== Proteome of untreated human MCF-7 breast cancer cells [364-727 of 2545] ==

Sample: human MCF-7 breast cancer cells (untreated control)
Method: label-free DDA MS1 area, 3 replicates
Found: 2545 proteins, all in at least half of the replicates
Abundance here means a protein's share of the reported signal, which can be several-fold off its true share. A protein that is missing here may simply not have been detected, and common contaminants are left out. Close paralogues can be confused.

rank	symbol	protein name	amount (%)
364	PRDX6	Peroxiredoxin-6	0.039
365	SLC25A11	Mitochondrial 2-oxoglutarate/malate carrier protein	0.038
366	SRSF2	Serine/arginine-rich splicing factor 2	0.038
367	RABAC1	Prenylated Rab acceptor protein 1	0.038
368	NOP56	Nucleolar protein 56	0.038
369	RTN4	Reticulon-4	0.038
370	RPL35	Large ribosomal subunit protein uL29	0.038
371	TMSB10	Thymosin beta-10	0.038
372	RCC1	Regulator of chromosome condensation	0.038
373	EIF3J	Eukaryotic translation initiation factor 3 subunit J	0.038
374	PNN	Pinin	0.038
375	ASNS	Asparagine synthetase [glutamine-hydrolyzing]	0.037
376	NDUFB4	NADH dehydrogenase [ubiquinone] 1 beta subcomplex subunit 4	0.037
377	HMGB2	High mobility group protein B2	0.037
378	SNRPD1	Small nuclear ribonucleoprotein Sm D1	0.037
379	EIF6	Eukaryotic translation initiation factor 6	0.037
380	ACY1	Aminoacylase-1	0.037
381	MCM5	DNA replication licensing factor MCM5	0.037
382	EIF5A	Eukaryotic translation initiation factor 5A-1	0.037
383	YWHAG	14-3-3 protein gamma	0.037
384	EIF2S2	Eukaryotic translation initiation factor 2 subunit 2	0.036
385	SHMT2	Serine hydroxymethyltransferase, mitochondrial	0.036
386	ANXA3	Annexin A3	0.036
387	RAB22A	Ras-related protein Rab-22A	0.036
388	NDUFA13	NADH dehydrogenase [ubiquinone] 1 alpha subcomplex subunit 13	0.036
389	PGD	6-phosphogluconate dehydrogenase, decarboxylating	0.036
390	SF3B3	Splicing factor 3B subunit 3	0.036
391	FLNC	Filamin-C	0.036
392	DDX5	Probable ATP-dependent RNA helicase DDX5	0.036
393	IDH2	Isocitrate dehydrogenase [NADP], mitochondrial	0.036
394	NDUFV2	NADH dehydrogenase [ubiquinone] flavoprotein 2, mitochondrial	0.036
395	ARHGDIA	Rho GDP-dissociation inhibitor 1	0.036
396	HEATR1	HEAT repeat-containing protein 1	0.036
397	DSTN	Destrin	0.035
398	RALY	RNA-binding protein Raly	0.035
399	TMSB4X	Thymosin beta-4	0.035
400	MDH1	Malate dehydrogenase, cytoplasmic	0.035
401	EIF4A1	Eukaryotic initiation factor 4A-I	0.035
402	DDX18	ATP-dependent RNA helicase DDX18	0.035
403	CCT2	T-complex protein 1 subunit beta	0.035
404	AIFM1	Apoptosis-inducing factor 1, mitochondrial	0.035
405	CCT8	T-complex protein 1 subunit theta	0.035
406	RPS21	Small ribosomal subunit protein eS21	0.035
407	TOR1AIP1	Torsin-1A-interacting protein 1	0.035
408	AHCY	Adenosylhomocysteinase	0.035
409	SERBP1	SERPINE1 mRNA-binding protein 1	0.035
410	FAM162A	Protein FAM162A	0.034
411	CHCHD3	MICOS complex subunit MIC19	0.034
412	ANP32B	Acidic leucine-rich nuclear phosphoprotein 32 family member B	0.034
413	MLEC	Malectin	0.034
414	NONO	Non-POU domain-containing octamer-binding protein	0.034
415	UQCRQ	Cytochrome b-c1 complex subunit 8	0.034
416	RCN1	Reticulocalbin-1	0.033
417	GNB2	Guanine nucleotide-binding protein G(I)/G(S)/G(T) subunit beta-2	0.033
418	XPOT	Exportin-T	0.033
419	ADAR	Double-stranded RNA-specific adenosine deaminase	0.033
420	RNPS1	RNA-binding protein with serine-rich domain 1	0.033
421	MOGS	Mannosyl-oligosaccharide glucosidase	0.033
422	CYB5A	Cytochrome b5	0.033
423	PAICS	Bifunctional phosphoribosylaminoimidazole carboxylase/phosphoribosylaminoimidazole succinocarboxamide synthetase	0.033
424	NOP58	Nucleolar protein 58	0.033
425	VAPA	Vesicle-associated membrane protein-associated protein A	0.033
426	RPL10	Large ribosomal subunit protein uL16	0.032
427	NDUFS2	NADH dehydrogenase [ubiquinone] iron-sulfur protein 2, mitochondrial	0.032
428	ANP32A	Acidic leucine-rich nuclear phosphoprotein 32 family member A	0.032
429	AARS1	Alanine--tRNA ligase, cytoplasmic	0.032
430	HDGF	Hepatoma-derived growth factor	0.032
431	PLEC	Plectin	0.032
432	BCAP31	B-cell receptor-associated protein 31	0.032
433	BOP1	Ribosome biogenesis protein BOP1	0.032
434	PCNA	Proliferating cell nuclear antigen	0.032
435	TMEM205	Transmembrane protein 205	0.032
436	NDUFA5	NADH dehydrogenase [ubiquinone] 1 alpha subcomplex subunit 5	0.032
437	ATP1B1	Sodium/potassium-transporting ATPase subunit beta-1	0.031
438	FKBP3	Peptidyl-prolyl cis-trans isomerase FKBP3	0.031
439	SLIRP	SRA stem-loop-interacting RNA-binding protein, mitochondrial	0.031
440	ATP1B3	Sodium/potassium-transporting ATPase subunit beta-3	0.031
441	CNDP2	Cytosolic non-specific dipeptidase	0.031
442	PSMA4	Proteasome subunit alpha type-4	0.031
443	RBBP7	Histone-binding protein RBBP7	0.031
444	SUPT16H	FACT complex subunit SPT16	0.031
445	WDR7	WD repeat-containing protein 7	0.031
446	LAMP2	Lysosome-associated membrane glycoprotein 2	0.031
447	ATP5MF	ATP synthase F(0) complex subunit f, mitochondrial	0.031
448	JUP	Junction plakoglobin	0.03
449	ERP44	Endoplasmic reticulum resident protein 44	0.03
450	CCDC47	PAT complex subunit CCDC47	0.03
451	RPS28	Small ribosomal subunit protein eS28	0.03
452	SDHA	Succinate dehydrogenase [ubiquinone] flavoprotein subunit, mitochondrial	0.03
453	RUVBL1	RuvB-like 1	0.03
454	LGALS3	Galectin-3	0.03
455	GOT2	Aspartate aminotransferase, mitochondrial	0.03
456	HNRNPH2	Heterogeneous nuclear ribonucleoprotein H2	0.03
457	MAGOHB	Protein mago nashi homolog 2	0.03
458	ASS1	Argininosuccinate synthase	0.03
459	G3BP2	Ras GTPase-activating protein-binding protein 2	0.029
460	TOMM70	Mitochondrial import receptor subunit TOM70	0.029
461	PSMA1	Proteasome subunit alpha type-1	0.029
462	TACSTD2	Tumor-associated calcium signal transducer 2	0.029
463	LMAN1	Protein ERGIC-53	0.029
464	FUS	RNA-binding protein FUS	0.029
465	CLNS1A	Methylosome subunit pICln	0.029
466	PPA1	Inorganic pyrophosphatase	0.029
467	FUBP1	Far upstream element-binding protein 1	0.029
468	HINT1	Adenosine 5'-monophosphoramidase HINT1	0.029
469	SLC25A22	Mitochondrial glutamate carrier 1	0.029
470	POR	NADPH--cytochrome P450 reductase	0.029
471	LRPPRC	Leucine-rich PPR motif-containing protein, mitochondrial	0.029
472	PSMA7	Proteasome subunit alpha type-7	0.029
473	CCT5	T-complex protein 1 subunit epsilon	0.028
474	HK1	Hexokinase-1	0.028
475	TFAM	Transcription factor A, mitochondrial	0.028
476	HMGB3	High mobility group protein B3	0.028
477	STT3A	Dolichyl-diphosphooligosaccharide--protein glycosyltransferase subunit STT3A	0.028
478	ACIN1	Apoptotic chromatin condensation inducer in the nucleus	0.028
479	NIPSNAP1	Protein NipSnap homolog 1	0.028
480	GPD2	Glycerol-3-phosphate dehydrogenase, mitochondrial	0.028
481	HSP90AB4P	Putative heat shock protein HSP 90-beta 4	0.028
482	YWHAE	14-3-3 protein epsilon	0.028
483	PUF60	Poly(U)-binding-splicing factor PUF60	0.028
484	SH3BGRL	Adapter SH3BGRL	0.028
485	GTPBP4	GTP-binding protein 4	0.028
486	HSPH1	Heat shock protein 105 kDa	0.028
487	NDUFB10	NADH dehydrogenase [ubiquinone] 1 beta subcomplex subunit 10	0.028
488	SLC1A5	Neutral amino acid transporter B(0)	0.028
489	TOMM40	Mitochondrial import receptor subunit TOM40 homolog	0.028
490	PSMD4	26S proteasome non-ATPase regulatory subunit 4	0.028
491	NHP2	H/ACA ribonucleoprotein complex subunit 2	0.028
492	RPL28	Large ribosomal subunit protein eL28	0.028
493	IPO4	Importin-4	0.027
494	HACD3	Very-long-chain (3R)-3-hydroxyacyl-CoA dehydratase 3	0.027
495	SRP72	Signal recognition particle subunit SRP72	0.027
496	PSMA6	Proteasome subunit alpha type-6	0.027
497	COX6C	Cytochrome c oxidase subunit 6C	0.027
498	PGRMC2	Membrane-associated progesterone receptor component 2	0.027
499	COPG1	Coatomer subunit gamma-1	0.027
500	DUT	Deoxyuridine 5'-triphosphate nucleotidohydrolase, mitochondrial	0.027
501	EIF2S1	Eukaryotic translation initiation factor 2 subunit 1	0.027
502	SNRNP200	U5 small nuclear ribonucleoprotein 200 kDa helicase	0.027
503	CDC37	Hsp90 co-chaperone Cdc37	0.027
504	RPL9	Large ribosomal subunit protein uL6	0.027
505	HPRT1	Hypoxanthine-guanine phosphoribosyltransferase	0.027
506	ANKHD1	Ankyrin repeat and KH domain-containing protein 1	0.027
507	PFKP	ATP-dependent 6-phosphofructokinase, platelet type	0.027
508	NUP43	Nucleoporin Nup43	0.027
509	RPL35A	Large ribosomal subunit protein eL33	0.027
510	GALK1	Galactokinase	0.027
511	ANXA11	Annexin A11	0.026
512	NDUFA8	NADH dehydrogenase [ubiquinone] 1 alpha subcomplex subunit 8	0.026
513	STMN1	Stathmin	0.026
514	OCIAD1	OCIA domain-containing protein 1	0.026
515	MCM4	DNA replication licensing factor MCM4	0.026
516	DSP	Desmoplakin	0.026
517	PSMD2	26S proteasome non-ATPase regulatory subunit 2	0.026
518	HCFC1	Host cell factor 1	0.026
519	CCT3	T-complex protein 1 subunit gamma	0.026
520	PSME2	Proteasome activator complex subunit 2	0.026
521	METAP2	Methionine aminopeptidase 2	0.026
522	TXNRD1	Thioredoxin reductase 1, cytoplasmic	0.026
523	SRPRB	Signal recognition particle receptor subunit beta	0.026
524	NDUFS8	NADH dehydrogenase [ubiquinone] iron-sulfur protein 8, mitochondrial	0.026
525	DHX15	ATP-dependent RNA helicase DHX15	0.026
526	ATP5MK	ATP synthase F(0) complex subunit k, mitochondrial	0.026
527	TALDO1	Transaldolase	0.026
528	RNH1	Ribonuclease inhibitor	0.026
529	ST13	Hsc70-interacting protein	0.026
530	U2AF2	Splicing factor U2AF 65 kDa subunit	0.026
531	ZNF207	BUB3-interacting and GLEBS motif-containing protein ZNF207	0.026
532	AP3B1	AP-3 complex subunit beta-1	0.026
533	TNPO2	Transportin-2	0.026
534	PHPT1	14 kDa phosphohistidine phosphatase	0.026
535	DERL1	Derlin-1	0.026
536	GET3	ATPase GET3	0.026
537	CKAP4	Cytoskeleton-associated protein 4	0.026
538	SPCS2	Signal peptidase complex subunit 2	0.025
539	FAF2	FAS-associated factor 2	0.025
540	ACTG1	Actin, cytoplasmic 2	0.025
541	MTPN	Myotrophin	0.025
542	ATL3	Atlastin-3	0.025
543	SRRM2	Serine/arginine repetitive matrix protein 2	0.025
544	BSG	Basigin	0.025
545	MYL6	Myosin light polypeptide 6	0.025
546	RRP12	RRP12-like protein	0.025
547	UBR4	E3 ubiquitin-protein ligase UBR4	0.025
548	EIF2S3	Eukaryotic translation initiation factor 2 subunit 3	0.025
549	KPNB1	Importin subunit beta-1	0.025
550	CUTA	Protein CutA	0.025
551	CSRP1	Cysteine and glycine-rich protein 1	0.025
552	YWHAQ	14-3-3 protein theta	0.025
553	RAD23B	UV excision repair protein RAD23 homolog B	0.025
554	PLOD1	Procollagen-lysine,2-oxoglutarate 5-dioxygenase 1	0.025
555	ECH1	Delta(3,5)-Delta(2,4)-dienoyl-CoA isomerase, mitochondrial	0.025
556	ETFA	Electron transfer flavoprotein subunit alpha, mitochondrial	0.025
557	PCK2	Phosphoenolpyruvate carboxykinase [GTP], mitochondrial	0.025
558	EBNA1BP2	Probable rRNA-processing protein EBP2	0.025
559	SF3A3	Splicing factor 3A subunit 3	0.024
560	EPRS1	Bifunctional glutamate/proline--tRNA ligase	0.024
561	CCT6A	T-complex protein 1 subunit zeta	0.024
562	DBI	Acyl-CoA-binding protein	0.024
563	GTF2I	General transcription factor II-I	0.024
564	ELAVL1	ELAV-like protein 1	0.024
565	IQGAP1	Ras GTPase-activating-like protein IQGAP1	0.024
566	BAG6	Large proline-rich protein BAG6	0.024
567	DKC1	H/ACA ribonucleoprotein complex subunit DKC1	0.024
568	SNRNP70	U1 small nuclear ribonucleoprotein 70 kDa	0.024
569	PSMA2	Proteasome subunit alpha type-2	0.024
570	ETFB	Electron transfer flavoprotein subunit beta	0.024
571	NDUFA9	NADH dehydrogenase [ubiquinone] 1 alpha subcomplex subunit 9, mitochondrial	0.024
572	RAB2A	Ras-related protein Rab-2A	0.024
573	S100A13	Protein S100-A13	0.024
574	NAP1L1	Nucleosome assembly protein 1-like 1	0.024
575	PLS3	Plastin-3	0.024
576	RPS29	Small ribosomal subunit protein uS14	0.024
577	PSMD1	26S proteasome non-ATPase regulatory subunit 1	0.024
578	CALU	Calumenin	0.024
579	SCD	Stearoyl-CoA desaturase	0.024
580	RBM39	RNA-binding protein 39	0.024
581	TIMM9	Mitochondrial import inner membrane translocase subunit Tim9	0.024
582	CPT1A	Carnitine O-palmitoyltransferase 1, liver isoform	0.024
583	DDB1	DNA damage-binding protein 1	0.024
584	CAVIN2	Caveolae-associated protein 2	0.024
585	CBR1	Carbonyl reductase [NADPH] 1	0.024
586	RBBP4	Histone-binding protein RBBP4	0.024
587	KARS1	Lysine--tRNA ligase	0.024
588	RPS15	Small ribosomal subunit protein uS19	0.024
589	SRP14	Signal recognition particle 14 kDa protein	0.023
590	SCAMP3	Secretory carrier-associated membrane protein 3	0.023
591	ACTN1	Alpha-actinin-1	0.023
592	HSD17B12	Very-long-chain 3-oxoacyl-CoA reductase	0.023
593	TMEM43	Transmembrane protein 43	0.023
594	RPL36A	Large ribosomal subunit protein eL42	0.023
595	UBA3	NEDD8-activating enzyme E1 catalytic subunit	0.023
596	SEC24B	Protein transport protein Sec24B	0.023
597	TXNDC5	Thioredoxin domain-containing protein 5	0.023
598	CDC42	Cell division control protein 42 homolog	0.023
599	ATP5F1E	ATP synthase F(1) complex subunit epsilon, mitochondrial	0.023
600	GSN	Gelsolin	0.023
601	SRP9	Signal recognition particle 9 kDa protein	0.023
602	EWSR1	RNA-binding protein EWS	0.023
603	NUTF2	Nuclear transport factor 2	0.023
604	PABPC1	Polyadenylate-binding protein 1	0.023
605	SSB	Lupus La protein	0.023
606	PSMC1	26S proteasome regulatory subunit 4	0.023
607	NAT10	RNA cytidine acetyltransferase	0.023
608	PDCD6	Programmed cell death protein 6	0.023
609	DDI2	Protein DDI1 homolog 2	0.023
610	RPL34	Large ribosomal subunit protein eL34	0.023
611	NDUFS1	NADH-ubiquinone oxidoreductase 75 kDa subunit, mitochondrial	0.023
612	SF3B4	Splicing factor 3B subunit 4	0.023
613	SRSF6	Serine/arginine-rich splicing factor 6	0.023
614	ARL6IP5	PRA1 family protein 3	0.023
615	PARP1	Poly [ADP-ribose] polymerase 1	0.023
616	HEXB	Beta-hexosaminidase subunit beta	0.023
617	H2AC20	Histone H2A type 2-C	0.023
618	HP1BP3	Heterochromatin protein 1-binding protein 3	0.023
619	REEP5	Receptor expression-enhancing protein 5	0.023
620	ANXA7	Annexin A7	0.023
621	SLC25A10	Mitochondrial dicarboxylate carrier	0.023
622	CYB5B	Cytochrome b5 type B	0.023
623	COPB1	Coatomer subunit beta	0.022
624	FLNB	Filamin-B	0.022
625	NDUFS5	NADH dehydrogenase [ubiquinone] iron-sulfur protein 5	0.022
626	FABP5	Fatty acid-binding protein 5	0.022
627	UBE2L3	Ubiquitin-conjugating enzyme E2 L3	0.022
628	AHSA1	Activator of 90 kDa heat shock protein ATPase homolog 1	0.022
629	IPO9	Importin-9	0.022
630	CBX5	Chromobox protein homolog 5	0.022
631	NDUFB9	NADH dehydrogenase [ubiquinone] 1 beta subcomplex subunit 9	0.022
632	NDUFS3	NADH dehydrogenase [ubiquinone] iron-sulfur protein 3, mitochondrial	0.022
633	CAPZA1	F-actin-capping protein subunit alpha-1	0.022
634	G3BP1	Ras GTPase-activating protein-binding protein 1	0.022
635	RAC1	Ras-related C3 botulinum toxin substrate 1	0.022
636	SSRP1	FACT complex subunit SSRP1	0.021
637	SQOR	Sulfide:quinone oxidoreductase, mitochondrial	0.021
638	MRPL12	Large ribosomal subunit protein bL12m	0.021
639	GLUD1	Glutamate dehydrogenase 1, mitochondrial	0.021
640	ACSL3	Fatty acid CoA ligase Acsl3	0.021
641	CAND1	Cullin-associated NEDD8-dissociated protein 1	0.021
642	SEC61A1	Protein transport protein Sec61 subunit alpha isoform 1	0.021
643	MCM2	DNA replication licensing factor MCM2	0.021
644	HM13	Signal peptide peptidase	0.021
645	PFKL	ATP-dependent 6-phosphofructokinase, liver type	0.021
646	PSMC6	26S proteasome regulatory subunit 10B	0.021
647	RPS24	Small ribosomal subunit protein eS24	0.021
648	WDR18	WD repeat-containing protein 18	0.021
649	SGTA	Small glutamine-rich tetratricopeptide repeat-containing protein alpha	0.021
650	SF3A1	Splicing factor 3A subunit 1	0.021
651	ESD	S-formylglutathione hydrolase	0.021
652	CSNK2A1	Casein kinase II subunit alpha	0.021
653	PYCR1	Pyrroline-5-carboxylate reductase 1, mitochondrial	0.021
654	MYL12B	Myosin regulatory light chain 12B	0.021
655	KHSRP	Far upstream element-binding protein 2	0.021
656	EIF3H	Eukaryotic translation initiation factor 3 subunit H	0.021
657	PES1	Pescadillo homolog	0.021
658	MCM7	DNA replication licensing factor MCM7	0.021
659	RAP1B	Ras-related protein Rap-1b	0.021
660	COPE	Coatomer subunit epsilon	0.021
661	PRPF8	Pre-mRNA-processing-splicing factor 8	0.02
662	DLST	Dihydrolipoyllysine-residue succinyltransferase component of 2-oxoglutarate dehydrogenase complex, mitochondrial	0.02
663	FLOT1	Flotillin-1	0.02
664	BLVRB	Flavin reductase (NADPH)	0.02
665	SRSF10	Serine/arginine-rich splicing factor 10	0.02
666	HMOX2	Heme oxygenase 2	0.02
667	RANGAP1	Ran GTPase-activating protein 1	0.02
668	FEN1	Flap endonuclease 1	0.02
669	IMPDH2	Inosine-5'-monophosphate dehydrogenase 2	0.02
670	TPM4	Tropomyosin alpha-4 chain	0.02
671	DSG2	Desmoglein-2	0.02
672	KHDRBS1	KH domain-containing, RNA-binding, signal transduction-associated protein 1	0.02
673	THEM6	Protein THEM6	0.02
674	PON2	Serum paraoxonase/arylesterase 2	0.02
675	CDK7	Cyclin-dependent kinase 7	0.02
676	PDAP1	28 kDa heat- and acid-stable phosphoprotein	0.02
677	GLG1	Golgi apparatus protein 1	0.02
678	TRA2A	Transformer-2 protein homolog alpha	0.02
679	BOLA2	BolA-like protein 2	0.02
680	ADPRS	ADP-ribosylhydrolase ARH3	0.02
681	UBE2O	(E3-independent) E2 ubiquitin-conjugating enzyme	0.02
682	RCL1	RNA 3'-terminal phosphate cyclase-like protein	0.019
683	FAU	Ubiquitin-like FUBI-ribosomal protein eS30 fusion protein	0.019
684	ZMPSTE24	CAAX prenyl protease 1 homolog	0.019
685	ANPEP	Aminopeptidase N	0.019
686	TPM3	Tropomyosin alpha-3 chain	0.019
687	EIF4B	Eukaryotic translation initiation factor 4B	0.019
688	ADH5	Alcohol dehydrogenase class-3	0.019
689	SMARCA5	SWI/SNF-related matrix-associated actin-dependent regulator of chromatin subfamily A member 5	0.019
690	ACAA2	3-ketoacyl-CoA thiolase, mitochondrial	0.019
691	ELOB	Elongin-B	0.019
692	CUL3	Cullin-3	0.019
693	PRDX3	Thioredoxin-dependent peroxide reductase, mitochondrial	0.019
694	GLRX3	Glutaredoxin-3	0.019
695	PSMC2	26S proteasome regulatory subunit 7	0.019
696	TXNDC17	Thioredoxin domain-containing protein 17	0.019
697	EIF1AX	Eukaryotic translation initiation factor 1A, X-chromosomal	0.019
698	EIF3B	Eukaryotic translation initiation factor 3 subunit B	0.019
699	PYGL	Glycogen phosphorylase, liver form	0.019
700	ABCE1	ATP-binding cassette sub-family E member 1	0.019
701	U2AF1	Splicing factor U2AF 35 kDa subunit	0.019
702	SCP2	Sterol carrier protein 2	0.019
703	RPL29	Large ribosomal subunit protein eL29	0.019
704	VBP1	Prefoldin subunit 3	0.019
705	RBM28	RNA-binding protein 28	0.019
706	CAPN1	Calpain-1 catalytic subunit	0.019
707	CTSB	Cathepsin B	0.019
708	PCMT1	Protein-L-isoaspartate(D-aspartate) O-methyltransferase	0.019
709	TMED7	Transmembrane emp24 domain-containing protein 7	0.019
710	PDCD4	Programmed cell death protein 4	0.019
711	PRXL2A	Peroxiredoxin-like 2A	0.019
712	DARS1	Aspartate--tRNA ligase, cytoplasmic	0.019
713	GOT1	Aspartate aminotransferase, cytoplasmic	0.019
714	EIF4G1	Eukaryotic translation initiation factor 4 gamma 1	0.019
715	CERS2	Ceramide synthase 2	0.019
716	CAT	Catalase	0.018
717	NDUFV1	NADH dehydrogenase [ubiquinone] flavoprotein 1, mitochondrial	0.018
718	RPL7L1	Ribosomal protein uL30-like	0.018
719	ACLY	ATP-citrate synthase	0.018
720	PSMD3	26S proteasome non-ATPase regulatory subunit 3	0.018
721	DDX17	Probable ATP-dependent RNA helicase DDX17	0.018
722	DNAJB11	DnaJ homolog subfamily B member 11	0.018
723	TECR	Very-long-chain enoyl-CoA reductase	0.018
724	GIPC1	PDZ domain-containing protein GIPC1	0.018
725	ADRM1	Proteasomal ubiquitin receptor ADRM1	0.018
726	CRIP2	Cysteine-rich protein 2	0.018
727	JPT1	Jupiter microtubule associated homolog 1	0.018